Title: Phosphatidylinositol 3,4,5-trisphosphate-dependent Rac exchanger 1 protein (PREX1), Homo sapiens (entries 1 to 186 of 372)

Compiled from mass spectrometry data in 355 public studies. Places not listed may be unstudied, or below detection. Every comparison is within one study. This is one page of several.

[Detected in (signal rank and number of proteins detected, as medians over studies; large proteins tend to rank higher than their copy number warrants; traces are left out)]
  tonsil	rank 160 of 5000 (1 study)
  MCF7 and T47D cells	rank 340 of 7400 (1 study)
  GSC456 glioblastoma stem cells	rank 420 of 7000 (1 study)
  A673 cells	rank 650 of 5900 (2 studies, 280 to 1000)
  neutrophils	rank 470 of 3100 (4 studies, 330 to 1400)
  iPSC-derived neural cells	rank 780 of 8300 (1 study)
  pleura	rank 650 of 5500 (1 study)
  blood neutrophils	rank 550 of 3500 (10 studies, middle half 410 to 780)
  iPSC-derived astrocytes (Homo sapiens with JC polyomavirus)	rank 830 of 7600 (1 study)
  PSN1 cells	rank 910 of 8900 (1 study)
  Caco-2 cells	rank 810 of 5500 (2 studies, 710 to 910)
  iPSC-derived microglia	rank 950 of 6500 (3 studies, 200 to 2000)
  differentiated neural progenitor cells	rank 960 of 5900 (1 study)
  D283 Med cells	rank 1300 of 9600 (1 study)
  monocytes (Homo sapiens with Zika virus)	rank 800 of 2800 (1 study)
  SKM-1 cells	rank 1200 of 6000 (1 study)
  kidney cortex	rank 480 of 960 (1 study)
  memory T cells	rank 1200 of 5500 (1 study)
  LGG275 astrocytoma cells	rank 1200 of 5300 (1 study)
  NALM-6 cells	rank 1400 of 8100 (1 study)
  CD8+ T cell clones	rank 890 of 2800 (1 study)
  BT-474 cells	rank 1300 of 5800 (4 studies, 320 to 3700)
  Ewing sarcoma xenograft tumors (Homo sapiens with Mus musculus)	rank 1300 of 5600 (1 study)
  peripheral blood mononuclear cells	rank 1400 of 5900 (5 studies, 1100 to 3900)
  glioblastoma	rank 1400 of 6400 (3 studies, 1100 to 6800)
  dermal microvascular endothelial cells	rank 1500 of 6500 (1 study)
  sputum	rank 950 of 2600 (1 study)
  low-density neutrophils	rank 1100 of 3200 (1 study)
  RC-K8 cells	rank 1700 of 7800 (1 study)
  osteoblasts	rank 1600 of 7100 (1 study)
  bone marrow mesenchymal stem cells	rank 1600 of 7100 (1 study)
  breast tumor	rank 1300 of 4600 (5 studies, 380 to 2100)
  medulloblastoma	rank 1700 of 7700 (2 studies, 1400 to 2000)
  olfactory bulb	rank 1100 of 3000 (2 studies, 560 to 1600)
  diffuse intrinsic pontine glioma cells	rank 1300 of 4100 (1 study)
  iPSC-derived midbrain progenitor cells	rank 1600 of 6700 (1 study)
  prefrontal cortex	rank 1900 of 8500 (1 study)
  SK-BR-3 cells	rank 1500 of 5600 (3 studies, 220 to 1500)
  CD34+ hematopoietic stem/progenitor cells	rank 1700 of 7000 (1 study)
  monocyte-derived mature dendritic cells (Homo sapiens with Human alphaherpesvirus 1)	rank 1300 of 3900 (1 study)
  monocytes	rank 1100 of 2900 (4 studies, 520 to 1400)
  cortical organoids	rank 1400 of 4900 (3 studies, 540 to 2600)
  perirhinal cortex	rank 1400 of 4900 (1 study)
  osteosarcoma cells	rank 1800 of 7100 (1 study)
  MCF-7 cells	rank 1400 of 4700 (27 studies, middle half 660 to 2400)
  PL-21 cells	rank 1600 of 5700 (1 study)
  heart left ventricle	rank 1300 of 4000 (2 studies, 960 to 1700)
  Purkinje cells	rank 1300 of 3400 (1 study)
  macrophages	rank 1300 of 3600 (2 studies, 860 to 1800)
  patient-derived glioblastoma cells	rank 1400 of 4100 (1 study)
  glioma stem cells	rank 2100 of 8500 (2 studies, 1000 to 3100)
  AML blasts	rank 1700 of 5800 (2 studies, 1200 to 2200)
  entorhinal cortex	rank 1600 of 4800 (1 study)
  IMR-90 cells	rank 2100 of 8800 (1 study)
  medulloblastoma tumor	rank 2100 of 8300 (1 study)
  OCI-AML5 cells	rank 1800 of 5900 (1 study)
  iPSC-derived macrophages	rank 2000 of 7200 (2 studies, 1400 to 2500)
  melanoma	rank 2000 of 7300 (1 study)
  Ewing sarcoma cells	rank 2000 of 7300 (1 study)
  mature monocyte-derived dendritic cells (Homo sapiens with human herpesvirus 1)	rank 1400 of 3800 (1 study)
  CA1 region of hippocampus	rank 1700 of 5300 (1 study)
  T cells	rank 1700 of 5100 (3 studies, 1200 to 2000)
  intermediate monocytes	rank 1500 of 4100 (1 study)
  SIG-M5 cells	rank 1800 of 5800 (1 study)
  mature monocyte-derived dendritic cells (Homo sapiens with human herpesvirus 2)	rank 1500 of 3800 (1 study)
  monocyte-derived mature dendritic cells (Homo sapiens with Human alphaherpesvirus 2)	rank 1500 of 3900 (1 study)
  giant cell tumor of bone cells	rank 2000 of 7000 (1 study)
  EOL-1 cells	rank 1900 of 5900 (1 study)
  cardiac endothelial cells	rank 2200 of 8400 (1 study)
  COR-L24 cells	rank 2300 of 8500 (1 study)
  THP-1 cells	rank 1800 of 5500 (12 studies, middle half 1500 to 2600)
  2-cell embryo	rank 2000 of 6100 (1 study)
  MD55A3 cells	rank 2200 of 7700 (1 study)
  T47D cells	rank 1800 of 5200 (6 studies, 750 to 3200)
  synovial membrane	rank 2100 of 7000 (1 study)
  ML-2 cells	rank 1900 of 5800 (1 study)
  monocyte-derived dendritic cells	rank 1200 of 2100 (1 study)
  OCI-AML3 cells	rank 1900 of 5200 (2 studies, 1500 to 2400)
  lung microvascular endothelial cells	rank 1800 of 4600 (1 study)
  germinal vesicle oocytes	rank 2100 of 6000 (1 study)
  OCI-AML2 cells	rank 2100 of 6100 (1 study)
  NB4 cells	rank 1900 of 4900 (2 studies, 920 to 2800)
  143B cells	rank 1800 of 4500 (1 study)
  monocyte-derived mature dendritic cells	rank 1700 of 3900 (1 study)
  pelvis	rank 2000 of 5400 (1 study)
  induced neurons	rank 2400 of 7600 (3 studies, 1100 to 3300)
  kidney endothelial cells	rank 2500 of 8500 (1 study)
  mammary epithelial and breast cancer cell lines	rank 1800 of 4300 (1 study)
  monocyte-derived macrophages	rank 2100 of 5700 (4 studies, 1300 to 3300)
  brain endothelial cells	rank 2500 of 8500 (1 study)
  vertebra bone marrow	rank 2000 of 5400 (1 study)
  umbilical vein endothelial cells	rank 2200 of 5900 (2 studies, 480 to 3800)
  CD8+ CAR-T cells	rank 2200 of 6400 (1 study)
  pluripotent stem cell-derived neurons	rank 1800 of 4100 (1 study)
  liver endothelial cells	rank 2600 of 8400 (1 study)
  TEX cells	rank 2400 of 6800 (1 study)
  aortic endothelial cells	rank 2200 of 6100 (2 studies, 1900 to 2600)
  cerebellum	rank 1800 of 3700 (5 studies, 1500 to 2600)
  glioblastoma tumor	rank 1600 of 3100 (1 study)
  white matter	rank 2100 of 5200 (2 studies, 1700 to 2500)
  bronchoalveolar lavage fluid	rank 2000 of 4600 (1 study)
  lung endothelial cells	rank 2700 of 8500 (1 study)
  blastocyst	rank 2200 of 5800 (1 study)
  MV4-11 cells	rank 2400 of 6700 (5 studies, 1900 to 4300)
  high-grade glioma	rank 2000 of 4600 (1 study)
  mature monocyte-derived dendritic cells	rank 1900 of 3800 (1 study)
  SET-2 cells	rank 2300 of 5900 (1 study)
  CD4+CCR6+ T cells	rank 2200 of 5000 (1 study)
  hESC-derived organoids	rank 2600 of 7200 (1 study)
  AML cells	rank 2400 of 5800 (4 studies, 1700 to 3100)
  activated CD4+ T cells	rank 1800 of 3400 (1 study)
  KBM-7 cells	rank 2800 of 7500 (1 study)
  MDA-MB-231-LM2 cells	rank 2400 of 5600 (1 study)
  K029A cells	rank 2500 of 6300 (1 study)
  peripheral blood leukocytes	rank 2000 of 4100 (1 study)
  HMy2.C1R cells	rank 2800 of 7700 (1 study)
  AMO-1 cells	rank 2300 of 5300 (1 study)
  Mono-Mac-6 cells	rank 2500 of 6000 (1 study)
  hippocampus	rank 2100 of 4200 (3 studies, 1700 to 2800)
  HLE-B3 cells	rank 2200 of 4600 (1 study)
  vertebra	rank 2500 of 5700 (1 study)
  pancreatic tumor	rank 3000 of 8200 (2 studies, 2400 to 3600)
  metastatic pancreatic ductal adenocarcinoma tumor	rank 2800 of 7000 (1 study)
  THP-1 macrophages (Homo sapiens with Vaccinia virus)	rank 2800 of 7200 (1 study)
  peripheral blood AML blasts	rank 2500 of 5500 (1 study)
  brain	rank 2400 of 5100 (3 studies, 1500 to 2500)
  skull	rank 2200 of 4200 (2 studies, 1700 to 2600)
  CD4+ CAR-T cells	rank 2400 of 5100 (1 study)
  MM6 cells	rank 2600 of 5900 (1 study)
  iPSC-derived neurons	rank 2900 of 7500 (4 studies, 1300 to 4900)
  cartilage chondrocytes	rank 1900 of 3100 (1 study)
  temporal cortex	rank 2400 of 4800 (2 studies, 2200 to 2500)
  BT40 cells	rank 2400 of 4600 (1 study)
  premotor cortex	rank 2100 of 3700 (1 study)
  endothelial cells	rank 2300 of 4300 (1 study)
  articular chondrocytes	rank 3000 of 7200 (1 study)
  iPSC-derived astrocytes	rank 2900 of 6800 (2 studies, 1200 to 4600)
  pelvis bone marrow	rank 2600 of 5500 (1 study)
  hippocampal graft (Homo sapiens with Mus musculus)	rank 3100 of 7600 (1 study)
  SEM cells	rank 3200 of 8100 (1 study)
  THP-1 cells (Homo sapiens with Semliki Forest virus)	rank 2500 of 4900 (1 study)
  brainstem	rank 2200 of 4000 (1 study)
  PLB-985 cells	rank 2700 of 5900 (1 study)
  lung	rank 3600 of 9800 (2 studies, 3000 to 4100)
  midbrain organoids	rank 2900 of 6300 (1 study)
  SUM159PT cells	rank 2900 of 6400 (2 studies, 1300 to 4500)
  MCF10A cells	rank 3000 of 6500 (2 studies, 2400 to 3500)
  circulating osteoprogenitor cells	rank 2000 of 2900 (1 study)
  peripheral blood leukemia cells	rank 2800 of 5600 (3 studies, 1600 to 3300)
  THP-1 macrophages	rank 2800 of 5600 (3 studies, 2600 to 3700)
  iPSC-derived dopaminergic neurons	rank 3500 of 8800 (1 study)
  frontal cortex	rank 2800 of 5500 (2 studies, 1600 to 4000)
  dermal lymphatic endothelial cells	rank 2600 of 4600 (1 study)
  JeKo-1 cells	rank 2900 of 5500 (1 study)
  skull bone marrow	rank 2600 of 4300 (1 study)
  coronary artery endothelial cells	rank 2700 of 4800 (1 study)
  ME-1 cells	rank 3000 of 5800 (1 study)
  chronic lymphocytic leukemia cells	rank 2500 of 3800 (3 studies, 1500 to 3000)
  LUHMES cells	rank 2700 of 4700 (2 studies, 2300 to 3200)
  substantia nigra	rank 2800 of 5000 (2 studies, 2700 to 2900)
  HT-1080 cells	rank 3600 of 8200 (3 studies, 2200 to 4100)
  A375 cells	rank 3600 of 8000 (5 studies, 2700 to 4300)
  T2 cells	rank 2800 of 4700 (1 study)
  leukemic stem/progenitor cells	rank 3600 of 7800 (1 study)
  iPSC-derived cardiomyocytes	rank 3700 of 8600 (2 studies, 1600 to 5900)
  MOLM-13 cells	rank 3500 of 7600 (2 studies, 1800 to 5300)
  lentoid bodies	rank 3800 of 8700 (1 study)
  naive T cells	rank 3000 of 5400 (1 study)
  breast	rank 3100 of 5900 (1 study)
  acute myeloid leukemia cells	rank 2700 of 4300 (1 study)
  U-87 MG cells	rank 3700 of 7900 (2 studies, 2600 to 4900)
  KG-1 cells	rank 3300 of 6000 (1 study)
  cerebral cortex	rank 3100 of 5500 (4 studies, 2300 to 3800)
  blood outgrowth endothelial cells	rank 3900 of 8300 (1 study)
  EA.hy926 cells	rank 3800 of 7900 (2 studies, 3700 to 3800)
  endothelial colony forming cells	rank 3900 of 8300 (1 study)
  mobilized peripheral blood CD34+ cells	rank 3900 of 8300 (1 study)
  skin	rank 2800 of 4200 (2 studies, 1800 to 3700)
  HUVEC	rank 4000 of 8500 (3 studies, 3100 to 5800)
  brain microvascular endothelial cells	rank 3500 of 6500 (2 studies, 2300 to 4700)
  telencephalic organoids	rank 3400 of 5900 (1 study)
  pancreatic cancer cells	rank 3500 of 6300 (1 study)
  tumor	rank 3500 of 6200 (1 study)
  iPSC-derived neuronal cells	rank 3900 of 7600 (1 study)
  sperm	rank 3700 of 6800 (2 studies, 3300 to 4000)
  A549 cells (Homo sapiens with Influenza A virus)	rank 4100 of 8600 (1 study)